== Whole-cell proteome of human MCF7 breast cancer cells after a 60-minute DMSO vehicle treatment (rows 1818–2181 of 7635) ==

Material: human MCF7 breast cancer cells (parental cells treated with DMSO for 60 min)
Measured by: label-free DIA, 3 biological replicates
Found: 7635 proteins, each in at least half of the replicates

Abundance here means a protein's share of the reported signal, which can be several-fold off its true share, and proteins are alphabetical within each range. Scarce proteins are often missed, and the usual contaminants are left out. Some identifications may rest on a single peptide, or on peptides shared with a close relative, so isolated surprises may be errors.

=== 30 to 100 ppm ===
AAAS (Aladin)
AASDHPPT (L-aminoadipate-semialdehyde dehydrogenase-phosphopantetheinyl transferase)
ABCD3 (ATP-binding cassette sub-family D member 3)
ABRACL (Costars family protein ABRACL)
ACACA (Acetyl-CoA carboxylase 1)
ACADSB (Short/branched chain specific acyl-CoA dehydrogenase, mitochondrial)
ACBD3 (Golgi resident protein GCP60)
ACOT9 (Acyl-coenzyme A thioesterase 9, mitochondrial)
ACOX1 (Peroxisomal acyl-coenzyme A oxidase 1)
ACSF3 (Malonate--CoA ligase ACSF3, mitochondrial)
ACSL1 (Long-chain-fatty-acid--CoA ligase 1)
ACSL3 (Fatty acid CoA ligase Acsl3)
ACSS3 (Acyl-CoA synthetase short-chain family member 3, mitochondrial)
ACTR1B (Beta-centractin)
ADI1 (Acireductone dioxygenase)
ADPRS (ADP-ribosylhydrolase ARH3)
AGL (Glycogen debranching enzyme)
AGR2 (Anterior gradient protein 2 homolog)
AKT1 (RAC-alpha serine/threonine-protein kinase)
ALDH1B1 (Aldehyde dehydrogenase X, mitochondrial)
ANK3 (Ankyrin-3)
AP3M1 (AP-3 complex subunit mu-1)
AP3S1 (AP-3 complex subunit sigma-1)
APOE (Apolipoprotein E)
ARFIP1 (Arfaptin-1)
ARMC8 (Armadillo repeat-containing protein 8)
ASMTL (Probable bifunctional dTTP/UTP pyrophosphatase/methyltransferase protein)
ATAD2 (ATPase family AAA domain-containing protein 2)
ATL2 (Atlastin-2)
ATL3 (Atlastin-3)
ATP6V1E1 (V-type proton ATPase subunit E 1)
ATXN10 (Ataxin-10)
ATXN7L3B (Ataxin-7-like protein 3B)
BAG3 (BAG family molecular chaperone regulator 3)
BCAT2 (Branched-chain-amino-acid aminotransferase, mitochondrial)
BMS1 (Ribosome biogenesis protein BMS1 homolog)
BOP1 (Ribosome biogenesis protein BOP1)
BROX (BRO1 domain-containing protein BROX)
BUD31 (Protein BUD31 homolog)
C8orf33 (UPF0488 protein C8orf33)
CA12 (Carbonic anhydrase 12)
CAB39 (Calcium-binding protein 39)
CCDC124 (Coiled-coil domain-containing protein 124)
CCNB1 (G2/mitotic-specific cyclin-B1)
CCZ1B/CCZ1 (Vacuolar fusion protein CCZ1 homolog B)
CD63 (CD63 antigen)
CDC23 (Cell division cycle protein 23 homolog)
CDK4 (Cyclin-dependent kinase 4)
CELF1 (CUGBP Elav-like family member 1)
CFAP20 (Cilia- and flagella-associated protein 20)
CFL2 (Cofilin-2)
CHD1L (Chromodomain-helicase-DNA-binding protein 1-like)
CHID1 (Chitinase domain-containing protein 1)
CHMP3 (Charged multivesicular body protein 3)
CLIC4 (Chloride intracellular channel protein 4)
CLPTM1L (Lipid scramblase CLPTM1L)
CMC1 (COX assembly mitochondrial protein homolog)
CNNM4 (Metal transporter CNNM4)
COG3 (Conserved oligomeric Golgi complex subunit 3)
COIL (Coilin)
COPS5 (COP9 signalosome complex subunit 5)
COPS7A (COP9 signalosome complex subunit 7a)
CORO7 (Coronin-7)
COX20 (Cytochrome c oxidase assembly protein COX20, mitochondrial)
COX7A2L (Cytochrome c oxidase subunit 7A2-like, mitochondrial)
CPSF2 (Cleavage and polyadenylation specificity factor subunit 2)
CPT2 (Carnitine O-palmitoyltransferase 2, mitochondrial)
CRNKL1 (Crooked neck-like protein 1)
CTBP1 (C-terminal-binding protein 1)
CTNNB1 (Catenin beta-1)
CTNND1 (Catenin delta-1)
CYBA (Cytochrome b-245 light chain)
CYP51A1 (Lanosterol 14-alpha demethylase)
CZIB (CXXC motif containing zinc binding protein)
DBI (Acyl-CoA-binding protein)
DCTN1 (Dynactin subunit 1)
DCTN2 (Dynactin subunit 2)
DCTN3 (Dynactin subunit 3)
DCTN4 (Dynactin subunit 4)
DDB2 (DNA damage-binding protein 2)
DDR1 (Epithelial discoidin domain-containing receptor 1)
DDRGK1 (DDRGK domain-containing protein 1)
DECR2 (Peroxisomal 2,4-dienoyl-CoA reductase [(3E)-enoyl-CoA-producing])
DHFR (Dihydrofolate reductase)
DHTKD1 (2-oxoadipate dehydrogenase complex component E1)
DHX29 (ATP-dependent RNA helicase DHX29)
DHX40 (Probable ATP-dependent RNA helicase DHX40)
DIDO1 (Death-inducer obliterator 1)
DNAJC10 (DnaJ homolog subfamily C member 10)
DNAJC11 (DnaJ homolog subfamily C member 11)
DNASE2 (Deoxyribonuclease-2-alpha)
DRAP1 (Dr1-associated corepressor)
EBNA1BP2 (Probable rRNA-processing protein EBP2)
EFHD2 (EF-hand domain-containing protein D2)
ELAPOR1 (Endosome/lysosome-associated apoptosis and autophagy regulator 1)
ELOVL5 (Very long chain fatty acid elongase 5)
EMC8 (ER membrane protein complex subunit 8)
ENY2 (Transcription and mRNA export factor ENY2)
ERAP1 (Endoplasmic reticulum aminopeptidase 1)
ERG28 (Ergosterol biosynthetic protein 28 homolog)
ERH (Enhancer of rudimentary homolog)
ERLIN2 (Erlin-2)
ESYT2 (Extended synaptotagmin-2)
EXOSC10 (Exosome complex component 10)
EXOSC3 (Exosome complex component RRP40)
EXOSC6 (Exosome complex component MTR3)
EXOSC7 (Exosome complex component RRP42)
FAF1 (FAS-associated factor 1)
FAM83H (Protein FAM83H)
FAM98A (Protein FAM98A)
FAM98B (Protein FAM98B)
FECH (Ferrochelatase, mitochondrial)
FIP1L1 (Pre-mRNA 3'-end-processing factor FIP1)
FOXK1 (Forkhead box protein K1)
FRG1 (Protein FRG1)
G3BP2 (Ras GTPase-activating protein-binding protein 2)
GALNT2 (Polypeptide N-acetylgalactosaminyltransferase 2)
GATA3 (Trans-acting T-cell-specific transcription factor GATA-3)
GBF1 (Golgi-specific brefeldin A-resistance guanine nucleotide exchange factor 1)
GEMIN4 (Gem-associated protein 4)
GGH (Gamma-glutamyl hydrolase)
GLYR1 (Cytokine-like nuclear factor N-PAC)
GPHN (Gephyrin)
GPKOW (G-patch domain and KOW motifs-containing protein)
GPX4 (Phospholipid hydroperoxide glutathione peroxidase GPX4)
GRPEL1 (GrpE protein homolog 1, mitochondrial)
GSK3B (Glycogen synthase kinase-3 beta)
GSTZ1 (Maleylacetoacetate isomerase)
GTF2F1 (General transcription factor IIF subunit 1)
GTF3C2 (General transcription factor 3C polypeptide 2)
GTF3C3 (General transcription factor 3C polypeptide 3)
HCCS (Holocytochrome c-type synthase)
HDDC2 (5'-deoxynucleotidase HDDC2)
HDHD2 (Haloacid dehalogenase-like hydrolase domain-containing protein 2)
HELLS (Lymphoid-specific helicase)
HK2 (Hexokinase-2)
HLA-C (HLA class I histocompatibility antigen, C alpha chain)
HS1BP3 (HCLS1-binding protein 3)
HTATSF1 (17S U2 SnRNP complex component HTATSF1)
IAH1 (Isoamyl acetate-hydrolyzing esterase 1 homolog)
IFIT5 (Interferon-induced protein with tetratricopeptide repeats 5)
ILKAP (Integrin-linked kinase-associated serine/threonine phosphatase 2C)
INPP4B (Inositol polyphosphate 4-phosphatase type II)
INTS3 (Integrator complex subunit 3)
KDELR1 (ER lumen protein-retaining receptor 1)
KIF22 (Kinesin-like protein KIF22)
KPNA1 (Importin subunit alpha-5)
KRR1 (KRR1 small subunit processome component homolog)
LACTB2 (Endoribonuclease LACTB2)
LAMTOR3 (Ragulator complex protein LAMTOR3)
LAMTOR4 (Ragulator complex protein LAMTOR4)
LANCL2 (LanC-like protein 2)
LARP4 (La-related protein 4)
LCLAT1 (Lysocardiolipin acyltransferase 1)
LCMT1 (Leucine carboxyl methyltransferase 1)
LGALS3 (Galectin-3)
LIG3 (DNA ligase 3)
LRPAP1 (Alpha-2-macroglobulin receptor-associated protein)
LRRK1 (Leucine-rich repeat serine/threonine-protein kinase 1)
LSM7 (U6 snRNA-associated Sm-like protein LSm7)
M6PR (Cation-dependent mannose-6-phosphate receptor)
MACROH2A1 (Core histone macro-H2A.1)
MAPK14 (Mitogen-activated protein kinase 14)
MDN1 (Midasin)
MEMO1 (Protein MEMO1)
METTL2B (tRNA N(3)-cytidine methyltransferase METTL2B)
MOCS3 (Adenylyltransferase and sulfurtransferase MOCS3)
MORC2 (ATPase MORC2)
MORF4L2 (Mortality factor 4-like protein 2)
MRE11 (Double-strand break repair protein MRE11)
MRPL13 (Large ribosomal subunit protein uL13m)
MRPL18 (Large ribosomal subunit protein uL18m)
MRPL24 (Large ribosomal subunit protein uL24m)
MRPL40 (Large ribosomal subunit protein mL40)
MRPL44 (Large ribosomal subunit protein mL44)
MRPL49 (Large ribosomal subunit protein mL49)
MRPS15 (Small ribosomal subunit protein uS15m)
MRPS18B (Small ribosomal subunit protein mS40)
MRPS24 (Small ribosomal subunit protein uS3m)
MRPS33 (Small ribosomal subunit protein mS33)
MSMO1 (Methylsterol monooxygenase 1)
MT-ATP6 (ATP synthase F(0) complex subunit a)
MTFP1 (Mitochondrial fission process protein 1)
MTOR (Serine/threonine-protein kinase mTOR)
MTR (Methionine synthase)
MTX2 (Metaxin-2)
MVK (Mevalonate kinase)
MYADM (Myeloid-associated differentiation marker)
NAA35 (N-alpha-acetyltransferase 35, NatC auxiliary subunit)
NAPG (Gamma-soluble NSF attachment protein)
NCOA5 (Nuclear receptor coactivator 5)
NDUFA6 (NADH dehydrogenase [ubiquinone] 1 alpha subcomplex subunit 6)
NDUFAF2 (NADH dehydrogenase [ubiquinone] 1 alpha subcomplex assembly factor 2)
NDUFS7 (NADH dehydrogenase [ubiquinone] iron-sulfur protein 7, mitochondrial)
NELFCD (Negative elongation factor C/D)
NHLRC2 (NHL repeat-containing protein 2)
NIF3L1 (NIF3-like protein 1)
NIPSNAP2 (Protein NipSnap homolog 2)
NLRP13 (NACHT, LRR and PYD domains-containing protein 13)
NOC3L (Nucleolar complex protein 3 homolog)
NOL9 (Polynucleotide 5'-hydroxyl-kinase NOL9)
NSA2 (Ribosome biogenesis protein NSA2 homolog)
NSFL1C (NSFL1 cofactor p47)
NT5C2 (Cytosolic purine 5'-nucleotidase)
NTPCR (Cancer-related nucleoside-triphosphatase)
NUP133 (Nuclear pore complex protein Nup133)
NUP160 (Nuclear pore complex protein Nup160)
NUP43 (Nucleoporin Nup43)
NUP98 (Nuclear pore complex protein Nup98-Nup96)
OCLN (Occludin)
OVCA2 (Esterase OVCA2)
PAF1 (RNA polymerase II-associated factor 1 homolog)
PAK4 (Serine/threonine-protein kinase PAK 4)
PC (Pyruvate carboxylase, mitochondrial)
PDCD2L (Programmed cell death protein 2-like)
PDIA5 (Protein disulfide-isomerase A5)
PDLIM5 (PDZ and LIM domain protein 5)
PDXDC1 (Pyridoxal-dependent decarboxylase domain-containing protein 1)
PGRMC2 (Membrane-associated progesterone receptor component 2)
PHYKPL (5-phosphohydroxy-L-lysine phospho-lyase)
PIN4 (Peptidyl-prolyl cis-trans isomerase NIMA-interacting 4)
PIP4K2C (Phosphatidylinositol 5-phosphate 4-kinase type-2 gamma)
PITPNA (Phosphatidylinositol transfer protein alpha isoform)
PLBD2 (Putative phospholipase B-like 2)
PLEKHF2 (Pleckstrin homology domain-containing family F member 2)
PLXNA1 (Plexin-A1)
PNPO (Pyridoxine-5'-phosphate oxidase)
POGZ (Pogo transposable element with ZNF domain)
POLD1 (DNA polymerase delta catalytic subunit)
POLR1B (DNA-directed RNA polymerase I subunit RPA2)
PPIG (Peptidyl-prolyl cis-trans isomerase G)
PPIL4 (Peptidyl-prolyl cis-trans isomerase-like 4)
PPP1R8 (Nuclear inhibitor of protein phosphatase 1)
PPP3CA (Protein phosphatase 3 catalytic subunit alpha)
PPP6R3 (Serine/threonine-protein phosphatase 6 regulatory subunit 3)
PRIM1 (DNA primase small subunit)
PRKAR1B (cAMP-dependent protein kinase type I-beta regulatory subunit)
PRKCD (Protein kinase C delta type)
PRKRA (Interferon-inducible double-stranded RNA-dependent protein kinase activator A)
PRMT3 (Protein arginine N-methyltransferase 3)
PRORP (Mitochondrial ribonuclease P catalytic subunit)
PRP4K (Serine/threonine-protein kinase PRP4 homolog)
PRPSAP2 (Phosphoribosyl pyrophosphate synthase-associated protein 2)
PRUNE2 (Protein prune homolog 2)
PTPRF (Receptor-type tyrosine-protein phosphatase F)
PUS7 (Pseudouridylate synthase 7 homolog)
QNG1 (Queuosine 5'-phosphate N-glycosylase/hydrolase)
RAB35 (Ras-related protein Rab-35)
RABL6 (Rab-like protein 6)
RAP1A (Ras-related protein Rap-1A)
RAVER1 (Ribonucleoprotein PTB-binding 1)
RBL1 (Retinoblastoma-like protein 1)
RBM15 (RNA-binding protein 15)
RBM28 (RNA-binding protein 28)
RDH13 (Retinol dehydrogenase 13)
RDH14 (Retinol dehydrogenase 14)
RDX (Radixin)
REEP6 (Receptor expression-enhancing protein 6)
RFC4 (Replication factor C subunit 4)
RFC5 (Replication factor C subunit 5)
RHOB (Rho-related GTP-binding protein RhoB)
RHOC (Rho-related GTP-binding protein RhoC)
RIC8A (Chaperone Ric-8A)
RMDN3 (Regulator of microtubule dynamics protein 3)
RND1 (Rho-related GTP-binding protein Rho6)
RNF213 (E3 ubiquitin-protein ligase RNF213)
RNMT (mRNA cap guanine-N(7) methyltransferase)
ROMO1 (Reactive oxygen species modulator 1)
RPIA (Ribose-5-phosphate isomerase)
RPRD2 (Regulation of nuclear pre-mRNA domain-containing protein 2)
RPS27L (Ribosomal protein eS27-like)
RRBP1 (Ribosome-binding protein 1)
RRP1 (Ribosomal RNA processing protein 1 homolog A)
RTF1 (RNA polymerase-associated protein RTF1 homolog)
RUFY1 (RUN and FYVE domain-containing protein 1)
SARS2 (Serine--tRNA ligase, mitochondrial)
SCAMP1 (Secretory carrier-associated membrane protein 1)
SCRIB (Protein scribble homolog)
SCRN1 (Secernin-1)
SCYL2 (SCY1-like protein 2)
SEC16A (Protein transport protein Sec16A)
SEC63 (Translocation protein SEC63 homolog)
SEPTIN8 (Septin-8)
SETD3 (Actin-histidine N-methyltransferase)
SF3B4 (Splicing factor 3B subunit 4)
SH3GL1 (Endophilin-A2)
SH3GLB2 (Endophilin-B2)
SHPRH (E3 ubiquitin-protein ligase SHPRH)
SLC12A2 (Solute carrier family 12 member 2)
SLC26A2 (Sulfate transporter)
SLC29A1 (Equilibrative nucleoside transporter 1)
SMARCA4 (SWI/SNF-related matrix-associated actin-dependent regulator of chromatin subfamily A member 4)
SMARCC2 (SWI/SNF complex subunit SMARCC2)
SMC2 (Structural maintenance of chromosomes protein 2)
SMN1 (Survival motor neuron protein)
SNRPC (U1 small nuclear ribonucleoprotein C)
SNX1 (Sorting nexin-1)
SPAG9 (C-Jun-amino-terminal kinase-interacting protein 4)
SQOR (Sulfide:quinone oxidoreductase, mitochondrial)
SRC (Proto-oncogene tyrosine-protein kinase Src)
SRP19 (Signal recognition particle 19 kDa protein)
SRPK1 (SRSF protein kinase 1)
SRSF5 (Serine/arginine-rich splicing factor 5)
SSH3 (Protein phosphatase Slingshot homolog 3)
STAMBP (STAM-binding protein)
STK26 (Serine/threonine-protein kinase 26)
STX16 (Syntaxin-16)
STXBP2 (Syntaxin-binding protein 2)
STXBP3 (Syntaxin-binding protein 3)
SUPV3L1 (ATP-dependent RNA helicase SUPV3L1, mitochondrial)
SURF1 (Surfeit locus protein 1)
SYTL2 (Synaptotagmin-like protein 2)
TAMM41 (Phosphatidate cytidylyltransferase, mitochondrial)
TBC1D9B (TBC1 domain family member 9B)
TBCE (Tubulin-specific chaperone E)
TCAF1 (TRPM8 channel-associated factor 1)
TEX264 (Testis-expressed protein 264)
THOC2 (THO complex subunit 2)
THOC3 (THO complex subunit 3)
THOC6 (THO complex subunit 6)
TIA1 (Cytotoxic granule associated RNA binding protein TIA1)
TIMM17B (Mitochondrial import inner membrane translocase subunit Tim17-B)
TJP1 (Tight junction protein 1)
TMA16 (Translation machinery-associated protein 16)
TMEM11 (Transmembrane protein 11, mitochondrial)
TMEM126A (Transmembrane protein 126A)
TMEM214 (Transmembrane protein 214)
TMEM70 (Transmembrane protein 70, mitochondrial)
TMTC3 (Protein O-mannosyl-transferase TMTC3)
TMX2 (Thioredoxin-related transmembrane protein 2)
TOP2A (DNA topoisomerase 2-alpha)
TP53I3 (Quinone oxidoreductase PIG3)
TP53RK (EKC/KEOPS complex subunit TP53RK)
TPD52 (Tumor protein D52)
TPM1 (Tropomyosin alpha-1 chain)
TPRKB (EKC/KEOPS complex subunit TPRKB)
TRAPPC1 (Trafficking protein particle complex subunit 1)
TRAPPC3 (Trafficking protein particle complex subunit 3)
TRAPPC5 (Trafficking protein particle complex subunit 5)
TRMT112 (Multifunctional methyltransferase subunit TRM112-like protein)
TSEN34 (tRNA-splicing endonuclease subunit Sen34)
TSNAX (Translin-associated protein X)
TSPYL5 (Testis-specific Y-encoded-like protein 5)
TUBG1 (Tubulin gamma-1 chain)
TWF2 (Twinfilin-2)
TYMS (Thymidylate synthase)
UBE2S (Ubiquitin-conjugating enzyme E2 S)
UBE3C (Ubiquitin-protein ligase E3C)
UBE4A (Ubiquitin conjugation factor E4 A)
UHRF1 (E3 ubiquitin-protein ligase UHRF1)
UTP20 (Small subunit processome component 20 homolog)
VPS18 (Vacuolar protein sorting-associated protein 18 homolog)
VPS33B (Vacuolar protein sorting-associated protein 33B)
VPS36 (Vacuolar protein-sorting-associated protein 36)
VPS4A (Vacuolar protein sorting-associated protein 4A)
VWA8 (von Willebrand factor A domain-containing protein 8)
WBP11 (WW domain-binding protein 11)
WDR33 (pre-mRNA 3' end processing protein WDR33)
WDR82 (WD repeat-containing protein 82)
YIPF6 (Protein YIPF6)
YRDC (Threonylcarbamoyl-AMP synthase)
ZC3H11A (Zinc finger CCCH domain-containing protein 11A)
ZC3HAV1 (Zinc finger CCCH-type antiviral protein 1)
ZFYVE19 (Abscission/NoCut checkpoint regulator)